# CG6972 – RH25557p in Drosophila melanogaster

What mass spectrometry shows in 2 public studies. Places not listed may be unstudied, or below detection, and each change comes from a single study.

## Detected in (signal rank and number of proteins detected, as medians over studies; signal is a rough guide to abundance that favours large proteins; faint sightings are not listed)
whole body; rank 1300 of 3100 (1 study)

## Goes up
salm knockdown vs wild type, in indirect flight muscles of adult Drosophila melanogaster: 4.6× (n=2)

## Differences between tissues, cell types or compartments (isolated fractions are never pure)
jump muscle vs flight muscle, in Drosophila melanogaster: 3.6× higher (n=2)